Title: Proteins in conditioned medium from immortalized human Duchenne muscular dystrophy myotubes (control siRNA) (1 to 206 of 2483)

Myoblasts immortalized from a Duchenne muscular dystrophy patient were differentiated into myotubes in serum-free medium containing insulin and transfected with a non-targeting control siRNA. After a medium change, the cells conditioned fresh medium for 72 hours. The medium was then filtered, concentrated and analysed by label-free proteomics. Cells lacking functional dystrophin are fragile, and conditioned medium picks up both actively secreted proteins and proteins released from damaged or dying cells.

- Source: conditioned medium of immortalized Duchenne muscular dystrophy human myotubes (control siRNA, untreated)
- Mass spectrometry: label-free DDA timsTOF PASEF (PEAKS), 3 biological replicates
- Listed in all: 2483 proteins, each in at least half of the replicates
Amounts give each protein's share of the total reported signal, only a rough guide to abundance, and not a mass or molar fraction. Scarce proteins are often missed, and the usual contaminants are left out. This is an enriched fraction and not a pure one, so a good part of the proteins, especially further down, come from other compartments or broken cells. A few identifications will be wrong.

- SPARC — 4.3%, annotated in: secreted and extracellular space
- DES — 3.5%, annotated in: cytoplasm and myofibril
- COL1A1 — 2.8%, annotated in: secreted and extracellular space
- VIM — 2.7%, annotated in: cytoplasm and cytoskeleton
- NES — 2.3%
- COL1A2 — 1.6%, annotated in: secreted and extracellular space
- LMNA — 1.5%, annotated in: nucleus and nucleoplasm
- FN1 — 1.4%, annotated in: secreted and extracellular space
- FLNC — 1.3%, annotated in: cytoplasm and membrane
- HSPG2 — 1.1%, annotated in: secreted and extracellular space
- SERPINF1 — 1.1%, annotated in: secreted and melanosome
- ALDOA — 1.1%, annotated in: cytoplasm and myofibril
- PLEC — 1.1%, annotated in: cytoplasm and cytoskeleton
- FLNA — 1%, annotated in: cytoplasm and cell cortex
- ACTN4 — 1%, annotated in: nucleus and cytoplasm
- PFN1 — 0.98%, annotated in: cytoplasm and cytoskeleton
- TPI1 — 0.96%, annotated in: cytoplasm
- F13A1 — 0.9%, annotated in: cytoplasm and secreted
- GPC1 — 0.75%, annotated in: cell membrane and endosome
- ACTN1 — 0.69%, annotated in: cytoplasm and cytoskeleton
- NCAM1 — 0.69%, annotated in: cell membrane and secreted
- APP — 0.67%, annotated in: cell membrane and membrane
- PRDX1 — 0.65%, annotated in: cytoplasm and melanosome
- CALU — 0.64%, annotated in: endoplasmic reticulum and Golgi
- MMP2 — 0.61%, annotated in: secreted and extracellular space
- B2M — 0.6%, annotated in: secreted and cell surface
- VCL — 0.59%, annotated in: cell membrane and cell junction
- SPTAN1 — 0.59%, annotated in: cytoplasm and cytoskeleton
- LDHA — 0.58%, annotated in: cytoplasm
- FSTL1 — 0.55%, annotated in: secreted
- YWHAE — 0.55%, annotated in: nucleus and cytoplasm
- CKB — 0.55%, annotated in: cytoplasm and cytosol
- EPRS1 — 0.54%, annotated in: cytoplasm and cytosol
- GAPDH — 0.54%, annotated in: cytoplasm and cytosol
- HSPA8 — 0.53%, annotated in: cytoplasm and melanosome
- C1R — 0.52%, annotated in: secreted and cell surface
- LGALS3BP — 0.51%, annotated in: secreted and extracellular space
- SPTBN1 — 0.51%, annotated in: cytoplasm and cytoskeleton
- P4HB — 0.5%, annotated in: endoplasmic reticulum and melanosome
- TTN — 0.49%, annotated in: cytoplasm and nucleus
- HSPB1 — 0.48%, annotated in: cytoplasm and nucleus
- CDH15 — 0.48%, annotated in: cell membrane
- VCP — 0.48%, annotated in: cytoplasm and cytosol
- TIMP1 — 0.47%, annotated in: secreted
- COL6A1 — 0.45%, annotated in: secreted and extracellular space
- EEF2 — 0.44%, annotated in: cytoplasm and nucleus
- CAP2 — 0.43%, annotated in: cell membrane
- LGALS1 — 0.43%, annotated in: secreted and extracellular space
- HSPA5 — 0.42%, annotated in: endoplasmic reticulum and melanosome
- ENO1 — 0.42%, annotated in: cytoplasm and cell membrane
- MYH3 — 0.42%, annotated in: cytoplasm and myofibril
- MSN — 0.41%, annotated in: cell membrane and cytoplasm
- FABP3 — 0.4%, annotated in: cytoplasm
- TMSB4X — 0.39%, annotated in: cytoplasm and cytoskeleton
- CALR — 0.39%, annotated in: endoplasmic reticulum and cytoplasm
- TAGLN — 0.38%, annotated in: cytoplasm
- ECM1 — 0.38%, annotated in: secreted and extracellular space
- MYH9 — 0.38%, annotated in: cytoplasm and cytoskeleton
- PDIA3 — 0.37%, annotated in: endoplasmic reticulum and melanosome
- PLOD2 — 0.37%, annotated in: rough endoplasmic reticulum membrane
- LDHB — 0.37%, annotated in: cytoplasm and mitochondrion
- THBS2 — 0.36%
- ACTBL2 — 0.35%, annotated in: cytoplasm and cytoskeleton
- HNRNPA2B1 — 0.34%, annotated in: nucleus and nucleoplasm
- PSAP — 0.34%, annotated in: lysosome and secreted
- S100A6 — 0.33%, annotated in: nucleus and cytoplasm
- PPIA — 0.33%, annotated in: cytoplasm and secreted
- GSN — 0.32%, annotated in: cytoplasm and cytoskeleton
- PRDX6 — 0.32%, annotated in: cytoplasm and lysosome
- MYL11 — 0.31%
- IGFBP7 — 0.3%, annotated in: secreted
- COL3A1 — 0.3%, annotated in: secreted and extracellular space
- CLTC — 0.3%, annotated in: cytoplasmic vesicle membrane and membrane
- KLHL41 — 0.29%, annotated in: cytoplasm and cytoskeleton
- MYL1 — 0.29%
- TPM2 — 0.29%, annotated in: cytoplasm and cytoskeleton
- GALNT7 — 0.29%, annotated in: Golgi
- DKK3 — 0.28%, annotated in: secreted
- XIRP1 — 0.28%, annotated in: cell junction and adherens junction
- UCHL1 — 0.28%, annotated in: cytoplasm and endoplasmic reticulum
- CFL1 — 0.27%, annotated in: nucleus and cytoplasm
- CKM — 0.27%, annotated in: cytoplasm
- AHNAK — 0.27%, annotated in: nucleus
- MAMDC2 — 0.27%, annotated in: secreted and extracellular space
- DST — 0.26%, annotated in: cytoplasm and cytoskeleton
- UBC — 0.26%, annotated in: cytoplasm and nucleus
- PPIB — 0.25%, annotated in: virion and endoplasmic reticulum
- YWHAZ — 0.25%, annotated in: cytoplasm and melanosome
- STC2 — 0.25%, annotated in: secreted
- GPI — 0.24%, annotated in: cytoplasm and secreted
- CST3 — 0.24%, annotated in: secreted
- FBN1 — 0.24%, annotated in: secreted and extracellular space
- DYNC1H1 — 0.24%, annotated in: cytoplasm and cytoskeleton
- PEBP1 — 0.24%, annotated in: cytoplasm
- CLIC4 — 0.24%, annotated in: cytoplasm and cytoskeleton
- CLEC3B — 0.23%, annotated in: secreted
- BCAM — 0.23%, annotated in: cell membrane
- NPEPPS — 0.23%, annotated in: cytoplasm and cytosol
- ALDH1A1 — 0.22%, annotated in: cytoplasm and cytosol
- TIMP2 — 0.22%, annotated in: secreted
- SERPINE1 — 0.22%, annotated in: secreted
- TPM1 — 0.22%, annotated in: cytoplasm and cytoskeleton
- TXN — 0.21%, annotated in: nucleus and cytoplasm
- CORO1C — 0.21%, annotated in: cell membrane and cell projection
- HTRA1 — 0.2%, annotated in: cell membrane and secreted
- PGD — 0.2%, annotated in: cytoplasm
- MAP1A — 0.2%, annotated in: cytoplasm and cytoskeleton
- HSP90B1 — 0.2%, annotated in: endoplasmic reticulum and sarcoplasmic reticulum lumen
- MYL4 — 0.19%
- DBI — 0.19%, annotated in: endoplasmic reticulum and Golgi
- TGFBI — 0.19%, annotated in: secreted and extracellular space
- LAMA2 — 0.19%, annotated in: secreted and extracellular space
- HEXB — 0.19%, annotated in: lysosome and cytoplasmic vesicle
- PTGDS — 0.18%, annotated in: rough endoplasmic reticulum and nucleus
- EEF1A1 — 0.18%, annotated in: cytoplasm and nucleus
- ACTN2 — 0.18%, annotated in: cytoplasm and myofibril
- LAMC1 — 0.18%, annotated in: secreted and extracellular space
- CTSD — 0.18%, annotated in: lysosome and melanosome
- TLN1 — 0.18%, annotated in: cell projection and ruffle membrane
- CALD1 — 0.17%, annotated in: cytoplasm and cytoskeleton
- PLIN3 — 0.17%, annotated in: lipid droplet and endosome membrane
- CNN3 — 0.17%
- PGAM1 — 0.17%
- PDLIM3 — 0.17%, annotated in: cytoplasm and myofibril
- TMSB10 — 0.17%, annotated in: cytoplasm and cytoskeleton
- S100A11 — 0.17%, annotated in: cytoplasm and nucleus
- MDH1 — 0.16%, annotated in: cytoplasm and cytosol
- COL7A1 — 0.16%, annotated in: secreted and extracellular space
- FDPS — 0.16%, annotated in: cytoplasm
- NUCB1 — 0.16%, annotated in: Golgi and cytoplasm
- ACLY — 0.16%, annotated in: cytoplasm and cytosol
- RTN4 — 0.15%, annotated in: endoplasmic reticulum and cell membrane
- ARHGDIA — 0.15%, annotated in: cytoplasm
- GSTP1 — 0.15%, annotated in: cytoplasm and mitochondrion
- PGK1 — 0.15%, annotated in: cytoplasm and cytosol
- QSOX1 — 0.15%, annotated in: Golgi and secreted
- VAT1 — 0.15%, annotated in: cytoplasm and mitochondrion
- HSPA4 — 0.15%, annotated in: cytoplasm
- CFH — 0.14%, annotated in: secreted
- GDI2 — 0.14%, annotated in: cytoplasm and membrane
- MAP4 — 0.14%, annotated in: cytoplasm and cytoskeleton
- HNRNPA1 — 0.14%, annotated in: nucleus and cytoplasm
- CFL2 — 0.14%, annotated in: nucleus and cytoplasm
- SIL1 — 0.14%, annotated in: endoplasmic reticulum
- SOD1 — 0.14%, annotated in: cytoplasm and nucleus
- CSPG4 — 0.14%, annotated in: cell membrane and apical cell membrane
- DAG1 — 0.13%, annotated in: secreted and extracellular space
- TRIM72 — 0.13%, annotated in: cell membrane and sarcolemma
- MIF — 0.13%, annotated in: secreted and cytoplasm
- YWHAG — 0.13%, annotated in: cytoplasm and cytosol
- SERPINH1 — 0.13%, annotated in: endoplasmic reticulum
- C1S — 0.13%, annotated in: secreted and cell surface
- DBN1 — 0.13%, annotated in: cytoplasm and cell projection
- MVP — 0.13%, annotated in: cytoplasm and nucleus
- SH3BGRL3 — 0.13%, annotated in: cytoplasm and cytosol
- POSTN — 0.12%, annotated in: Golgi and secreted
- JAM2 — 0.12%, annotated in: cell membrane and cell junction
- RCN1 — 0.12%, annotated in: endoplasmic reticulum
- PEA15 — 0.12%, annotated in: cytoplasm
- CLIC1 — 0.12%, annotated in: nucleus and cytoplasm
- IQGAP1 — 0.12%, annotated in: cell membrane and nucleus
- TUBB — 0.12%, annotated in: cytoplasm and cytoskeleton
- PSMA6 — 0.12%, annotated in: cytoplasm and nucleus
- COL18A1 — 0.12%, annotated in: secreted and extracellular space
- YWHAB — 0.12%, annotated in: cytoplasm and melanosome
- RARRES2 — 0.12%, annotated in: secreted
- PRKCSH — 0.12%, annotated in: endoplasmic reticulum
- RAD23B — 0.11%, annotated in: nucleus and cytoplasm
- OLFML2A — 0.11%, annotated in: secreted
- MYL6 — 0.11%
- ADAM10 — 0.11%, annotated in: cell membrane and Golgi
- CCT8 — 0.11%, annotated in: cytoplasm and cytoskeleton
- FAM3C — 0.11%, annotated in: secreted and cytoplasmic vesicle
- AHCY — 0.11%, annotated in: cytoplasm and melanosome
- DPP3 — 0.11%, annotated in: cytoplasm and cytosol
- PSMA5 — 0.11%, annotated in: cytoplasm and nucleus
- EEF1G — 0.11%
- RACK1 — 0.11%, annotated in: cell membrane and cytoplasm
- NGFR — 0.11%, annotated in: cell membrane and cytoplasm
- VCAN — 0.1%, annotated in: secreted and extracellular space
- HNRNPK — 0.1%, annotated in: cytoplasm and nucleus
- WDR1 — 0.1%, annotated in: cytoplasm and cytoskeleton
- COL11A1 — 0.1%, annotated in: secreted and extracellular space
- COPG1 — 0.1%, annotated in: cytoplasm and Golgi
- FKBP1A — 0.1%, annotated in: cytoplasm and cytosol
- LUM — 0.099%, annotated in: secreted and extracellular space
- ADAM17 — 0.098%, annotated in: cell membrane
- DSTN — 0.097%
- ITGBL1 — 0.096%, annotated in: secreted
- OAF — 0.096%
- CAPZB — 0.094%, annotated in: cytoplasm and cytoskeleton
- PDIA4 — 0.093%, annotated in: endoplasmic reticulum and melanosome
- NEXN — 0.093%, annotated in: cytoplasm and cytoskeleton
- UBA1 — 0.092%, annotated in: cytoplasm and mitochondrion
- CSTB — 0.092%, annotated in: cytoplasm and nucleus
- COL6A2 — 0.092%, annotated in: secreted and extracellular space
- CDH13 — 0.092%, annotated in: cell membrane and cytoplasm
- NME1 — 0.091%, annotated in: cytoplasm and nucleus
- SDF4 — 0.091%, annotated in: Golgi and cytoplasm
- TKT — 0.089%
- FRAS1 — 0.088%, annotated in: cell membrane
- PSME1 — 0.087%
- TXNRD1 — 0.086%, annotated in: cytoplasm and nucleus
- S100A4 — 0.085%, annotated in: secreted and nucleus
- MYL6B — 0.084%
- PSMA1 — 0.084%, annotated in: cytoplasm and nucleus

Classic secreted and matrix proteins such as SPARC, type I collagen, fibronectin, perlecan (HSPG2) and PEDF (SERPINF1) rank near the top. They sit alongside abundant intracellular cytoskeletal proteins such as desmin, vimentin, nestin, lamin A/C and filamins, which most likely come from cell leakage or extracellular vesicles rather than classical secretion. Myogenic markers including M-cadherin (CDH15), NCAM1 and embryonic myosin (MYH3) confirm the muscle origin of the cultures. The three replicates are repeat cultures of one patient's cell line, not different individuals.